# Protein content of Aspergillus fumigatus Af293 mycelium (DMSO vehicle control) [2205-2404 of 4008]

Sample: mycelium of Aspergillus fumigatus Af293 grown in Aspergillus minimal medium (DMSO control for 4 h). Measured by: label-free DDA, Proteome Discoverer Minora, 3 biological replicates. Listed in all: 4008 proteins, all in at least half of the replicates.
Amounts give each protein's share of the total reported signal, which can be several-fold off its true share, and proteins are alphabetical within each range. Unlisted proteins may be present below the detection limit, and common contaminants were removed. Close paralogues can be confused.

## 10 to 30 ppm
• Afu1g01600 (Putative deoxyribodipyrimidine photolyase)
• Afu1g02390 (Ortholog of Aspergillus fumigatus A1163 : AFUB_002780)
• Afu1g02430 (Ortholog(s) have polyubiquitin binding activity)
• Afu1g03070 (Ortholog(s) have SAGA complex, cytosol, transcription factor TFIID complex localization)
• Afu1g03710
• Afu1g03720 (Ortholog(s) have endoplasmic reticulum, mitochondrion localization)
• Afu1g03830 (Ortholog(s) have tubulin binding activity, role in tubulin complex assembly and cytoplasm, prefoldin complex localization)
• Afu1g04870 (Ortholog(s) have putrescine transmembrane transporter activity, spermidine transmembrane transporter activity, urea transmembrane transporter activity and ro)
• Afu1g06320 (Ortholog(s) have endoplasmic reticulum localization)
• Afu1g06350
• Afu1g07700
• Afu1g08860 (Ortholog(s) have cytosol, nucleus localization)
• Afu1g08960
• Afu1g09540 (Ortholog(s) have GTPase regulator activity, mRNA binding activity)
• Afu1g09670 (Putative HLH transcription factor)
• Afu1g09850 (Has domain(s) with predicted structural constituent of ribosome activity, role in translation and ribosome localization)
• Afu1g10190 (Ortholog(s) have role in mRNA cis splicing, via spliceosome and U4/U6 x U5 tri-snRNP complex localization)
• Afu1g10550 (Ortholog(s) have role in filamentous growth)
• Afu1g10710 (Ortholog(s) have role in mRNA cis splicing, via spliceosome and Prp19 complex, spliceosomal complex localization)
• Afu1g12570 (Ortholog(s) have RNA binding activity, role in rRNA processing and ribosome localization)
• Afu1g12680 (Ortholog(s) have GTPase activator activity)
• Afu1g12740 (Ortholog of Neosartorya fischeri NRRL 181 : NFIA_012820, Aspergillus kawachii : Aspka1_0178730 and Aspergillus fumigatus A1163 : AFUB_012210)
• Afu1g12850 (Putative nitrate transporter)
• Afu1g12930 (G protein alpha subunit)
• Afu1g13720
• Afu1g13730 (Ortholog(s) have 5'-3' exoribonuclease activity, mRNA binding, microtubule binding, recombinase activity)
• Afu1g14020 (Ortholog(s) have diphthine synthase activity, role in peptidyl-diphthamide biosynthetic process from peptidyl-histidine and cytosol, nucleus localization)
• Afu1g14320 (Ortholog(s) have role in histone H2B ubiquitination, protein processing and Dsc E3 ubiquitin ligase complex, endoplasmic reticulum localization)
• Afu1g14490 (Ortholog(s) have 2-aminoadipate transaminase activity and cytoplasm, nucleus localization)
• Afu1g14530 (General amidase)
• Afu1g14580 (Has domain(s) with predicted role in rRNA processing and small-subunit processome localization)
• Afu1g14590
• Afu1g14950 (Ortholog(s) have D-arabinono-1,4-lactone oxidase activity)
• Afu1g14990 (Ortholog(s) have nucleolus localization)
• Afu1g15240
• Afu1g15260
• Afu1g15280
• Afu1g15340
• Afu1g15590 (Putative succinate dehydrogenase membrane anchor subunit with a predicted role in the citric acid cycle)
• Afu1g15950 (Putative mitogen-activated protein kinase kinase (MAPKK))
• Afu1g16470
• Afu1g16760 (Has domain(s) with predicted N-acetyltransferase activity)
• Afu1g16800 (Ortholog(s) have cytosol, mRNA cleavage and polyadenylation specificity factor complex localization)
• Afu1g17000
• Afu2g00790 (Ortholog(s) have extracellular region localization)
• Afu2g00967 (Ortholog of A. nidulans FGSC A4 : AN7635/binA, AN11904, A. fumigatus Af293 : Afu3g02216, Afu7g00610 and A. niger CBS 513.88 : An10g00560)
• Afu2g01200 (Ortholog(s) have cell division site, cell tip localization)
• Afu2g01700 (Ortholog(s) have AMP-activated protein kinase activity, ARF guanyl-nucleotide exchange factor activity)
• Afu2g02270 (Ortholog(s) have structural constituent of ribosome activity)
• Afu2g02620 (Ku80 DNA helicase)
• Afu2g02710 (Ortholog(s) have ATPase activator activity, role in assembly of large subunit precursor of preribosome, cellular response to drug, ribosomal large s)
• Afu2g02810 (Ortholog(s) have intracellular localization)
• Afu2g02870
• Afu2g03090 (Putative vacuolar ABC heavy metal transporter)
• Afu2g04190 (Has domain(s) with predicted nucleic acid binding, zinc ion binding activity)
• Afu2g05440 (Ortholog(s) have cytosol, nucleus localization)
• Afu2g05820
• Afu2g06180
• Afu2g06280 (Oligosaccharyl transferase gamma subunit with a predicted role in N-linked protein glycosylation)
• Afu2g07400 (Ortholog(s) have 3'-phosphoadenosine 5'-phosphosulfate transmembrane transporter activity, 5'-adenylyl sulfate transmembrane transporter activity)
• Afu2g08280 (Putative NADP-dependent malic enzyme)
• Afu2g09530 (Ortholog(s) have role in filamentous growth and intracellular localization)
• Afu2g09810
• Afu2g10770 (putative transcription factor)
• Afu2g10790
• Afu2g11130 (Has domain(s) with predicted role in regulation of transcription, DNA-templated and nucleus localization)
• Afu2g11450 (Has domain(s) with predicted methyltransferase activity)
• Afu2g11650 (protein of unknown function)
• Afu2g11680 (Ortholog(s) have cytosol, nucleus localization)
• Afu2g11710 (Ortholog(s) have role in sporocarp development involved in sexual reproduction, syncytium formation by plasma membrane fusion)
• Afu2g11720 (Ortholog(s) have cytoplasm localization)
• Afu2g11750 (Ortholog(s) have mitochondrion localization)
• Afu2g12190
• Afu2g12250 (Ortholog(s) have role in DNA strand elongation involved in DNA replication, UV-damage excision repair and Elg1 RFC-like complex, cytosol, nucleus localization)
• Afu2g12960 (Has domain(s) with predicted Ino80 complex localization)
• Afu2g13570 (Ortholog(s) have mitotic spindle, nucleolus localization)
• Afu2g14090 (Ortholog(s) have cytosol localization)
• Afu2g14340
• Afu2g14720 (Sequence-specific CCAAT DNA binding transcription factor)
• Afu2g15900 (Ortholog(s) have role in regulation of cell size and cytoplasm, nucleus localization)
• Afu2g16750 (Putative nonsense-mediated mRNA decay protein)
• Afu2g16840
• Afu2g17200
• Afu3g00900 (Putative alpha-amylase)
• Afu3g01850 (Has domain(s) with predicted protein-arginine deiminase activity and role in putrescine biosynthetic process)
• Afu3g03570 (Has domain(s) with predicted FAD binding, oleate hydratase activity and role in fatty acid metabolic process)
• Afu3g03740 (Putative protein kinase)
• Afu3g05520 (Ortholog(s) have endoplasmic reticulum localization)
• Afu3g05670
• Afu3g05860 (Ortholog(s) have cytosol, exosome (RNase complex), mitotic spindle pole body, nucleus localization)
• Afu3g07930 (Putative glutathione S-transferase)
• Afu3g08050
• Afu3g08240 (Transcript up-regulated in conidia exposed to neutrophils)
• Afu3g08330 (Ortholog(s) have mitochondrion localization)
• Afu3g08580 (Putative glycine-rich RNA-binding protein with a predicted role in transcription)
• Afu3g08810 (Ortholog(s) have cytosol localization)
• Afu3g08820 (Ortholog(s) have steryl-beta-glucosidase activity, role in ergosteryl 3-beta-D-glucoside catabolic process and cytosol localization)
• Afu3g09220 (Putative P450 family fatty acid hydroxylase with a possible role in the hydroxylation of a very long-chain fatty acid)
• Afu3g09980 (Ortholog of A. nidulans FGSC A4 : AN4989, A. niger CBS 513.88 : An16g03710, Aspergillus sydowii : Aspsy1_0042878 and Aspergillus terreus NIH2624 : ATET_04521)
• Afu3g09990 (Protein of unknown function identified by mass spectrometry)
• Afu3g10120 (Putative TATA box binding protein)
• Afu3g10330 (Ortholog of A. nidulans FGSC A4 : AN4954, A. oryzae RIB40 : AO090003000582, Aspergillus sydowii : Aspsy1_0130681 and Aspergillus terreus NIH2624 : ATET_04567)
• Afu3g10710 (Protein of unknown function identified by mass spectrometry)
• Afu3g10750 (Acetate kinase)
• Afu3g10940
• Afu3g11510 (putative O-acetyltransferase)
• Afu3g11970 (C2H2 finger domain transcription factor)
• Afu3g12670 (Putative serine/threonine protein kinase)
• Afu3g14370 (Ortholog(s) have cytoplasm localization)
• Afu4g00210 (Non-reducing polyketide synthase encA)
• Afu4g04130
• Afu4g04355 (Ortholog(s) have cytosol, nucleus localization)
• Afu4g04715 (Ortholog(s) have role in mitochondrial respiratory chain complex IV assembly and mitochondrial inner membrane localization)
• Afu4g06320
• Afu4g06410
• Afu4g06480 (Has domain(s) with predicted role in intracellular signal transduction)
• Afu4g08930 (Putative nucleolar GTPase)
• Afu4g10100 (Ortholog(s) have cytosol localization)
• Afu4g10420 (Ortholog(s) have role in mRNA cis splicing, via spliceosome and U4/U6 x U5 tri-snRNP complex localization)
• Afu4g10940 (Ortholog(s) have 4-hydroxy-4-methyl-2-oxoglutarate aldolase activity, oxaloacetate decarboxylase activity and role in protocatechuate catabolic process)
• Afu4g11460 (Putative aminotransferase)
• Afu4g12010 (Putative 2-oxo acid dehydrogenases acyltransferase with a predicted role in the citric acid cycle)
• Afu4g12540
• Afu4g13250
• Afu4g13690
• Afu4g13910
• Afu5g01880 (Has domain(s) with predicted acid phosphatase activity)
• Afu5g02790
• Afu5g03090 (Ortholog(s) have mRNA binding, snoRNA binding activity)
• Afu5g03140 (Putative GTP cyclohydrolase)
• Afu5g03340
• Afu5g04000 (Ortholog(s) have nucleus localization)
• Afu5g04280
• Afu5g04310 (Putative peroxisome membrane protein)
• Afu5g04430 (Ortholog(s) have structural constituent of ribosome activity and mitochondrial small ribosomal subunit localization)
• Afu5g05610 (Ortholog(s) have role in cellular bud site selection, mRNA splicing, via spliceosome and U2 snRNP, U2-type spliceosomal complex localization)
• Afu5g05705 (Ortholog(s) have role in ER-associated ubiquitin-dependent protein catabolic process, endoplasmic reticulum unfolded protein response)
• Afu5g05910
• Afu5g06100 (Ortholog(s) have SUMO activating enzyme activity, role in protein sumoylation and SUMO activating enzyme complex, cytosol localization)
• Afu5g06420 (Ortholog(s) have MAP kinase kinase kinase activity, MAP kinase kinase kinase kinase activity, SAM domain binding activity)
• Afu5g06810 (Has domain(s) with predicted role in GPI anchor biosynthetic process and endoplasmic reticulum membrane localization)
• Afu5g06960 (Ortholog(s) have cytosol, nucleus localization)
• Afu5g07040 (Ortholog(s) have ubiquitin-protein transferase activity)
• Afu5g07170
• Afu5g07320 (Putative polyADP-ribose polymerase (PARP))
• Afu5g08040
• Afu5g08700
• Afu5g09220 (Ortholog(s) have cytosol localization)
• Afu5g09290 (Has domain(s) with predicted oxidoreductase activity and role in metabolic process)
• Afu5g10220 (Alcohol dehydrogenase, zinc-containing, putative)
• Afu5g10760 (Putative alpha-1,2-mannosyltransferase with a predicted role in protein glycosylation)
• Afu5g10810 (Ortholog(s) have role in vesicle-mediated transport and cell division site, cell tip, cytosol, nucleus, prospore membrane localization)
• Afu5g10930 (Ortholog(s) have extracellular region localization)
• Afu5g11460
• Afu5g11590
• Afu5g11740 (Ortholog(s) have structural constituent of ribosome activity and mitochondrial large ribosomal subunit localization)
• Afu5g12390 (Ortholog(s) have cytoplasm localization)
• Afu5g13570 (Ortholog of Aspergillus fumigatus A1163 : AFUB_061270 and Aspergillus niger ATCC 1015 : 41862-mRNA)
• Afu5g13840
• Afu5g14930 (protein of unknown function)
• Afu6g00180 (Fibrinogen-binding protein of unknown function)
• Afu6g02160 (Ortholog(s) have cytosol, exosome (RNase complex), nucleolus localization)
• Afu6g02790 (Ortholog(s) have cell division site, cytosol localization)
• Afu6g04330 (RNA helicase, putative)
• Afu6g04840
• Afu6g05100 (Ortholog(s) have cytosol localization)
• Afu6g05220 (Ortholog(s) have role in ER to Golgi vesicle-mediated transport, protein complex assembly and TRAPPI protein complex, TRAPPII protein complex, TRAPPIII protei)
• Afu6g05330 (Ortholog(s) have structural constituent of ribosome activity and mitochondrial small ribosomal subunit localization)
• Afu6g06540 (Ortholog(s) have protein complex scaffold activity)
• Afu6g07300 (Ortholog(s) have Prp19 complex, spliceosomal complex localization)
• Afu6g07800 (Ortholog(s) have nucleus localization)
• Afu6g08450 (Ortholog(s) have mRNA binding, poly(A) binding, pre-mRNA binding activity)
• Afu6g08780
• Afu6g08820 (Has domain(s) with predicted nucleic acid binding, nucleotide binding, zinc ion binding activity)
• Afu6g10080 (Transcript up-regulated in conidia exposed to neutrophils)
• Afu6g10320 (Ortholog(s) have unfolded protein binding activity, role in ribosome biogenesis and cytosol, nucleolus localization)
• Afu6g10530
• Afu6g10730 (Ortholog(s) have nuclear periphery localization)
• Afu6g11490 (Has domain(s) with predicted hydrolase activity)
• Afu6g12250 (Ortholog(s) have mitochondrion localization)
• Afu6g12270 (Ortholog(s) have ubiquitin-specific protease activity, role in protein deubiquitination, ubiquitin homeostasis, ubiquitin-dependent protein catabolic pr)
• Afu6g12360 (Has domain(s) with predicted calcium ion binding, mannosyl-oligosaccharide 1,2-alpha-mannosidase activity and membrane localization)
• Afu6g13180 (Has domain(s) with predicted deaminase activity and role in purine ribonucleoside monophosphate biosynthetic process)
• Afu6g14200 (Putative acetyl-CoA acetyltransferase)
• Afu7g01420 (Ortholog(s) have role in mitochondrial translation and cytosol, mitochondrion localization)
• Afu7g01910 (Ortholog(s) have nucleus localization)
• Afu7g02170 (Putative peptidyl-prolyl cis-trans isomerase with a central RNA recognition motif (RRM))
• Afu7g02260
• Afu7g03750 (Putative cell-cycle checkpoint protein kinase)
• Afu7g03760 (Putative 1-phosphatidylinositol 4-kinase)
• Afu7g04880 (Has domain(s) with predicted transferase activity, transferring hexosyl groups activity and role in lipid glycosylation, metabolic process)
• Afu7g06030 (Alpha-ketoglutarate-dependent taurine dioxygenase)
• Afu7g08520
• Afu8g02790 (Ortholog(s) have role in Golgi to plasma membrane transport, cell separation after cytokinesis, exocytosis)
• Afu8g04240 (Ortholog(s) have DNA replication origin binding, chromatin binding activity)
• Afu8g04510
• Afu8g04820 (Ribonuclease P complex subunit)
• Afu8g05300 (RNA polymerase II subunit 7)
• Afu8g05590
• AfuMt00050 (Has domain(s) with predicted NADH dehydrogenase (ubiquinone) activity and role in oxidation-reduction process)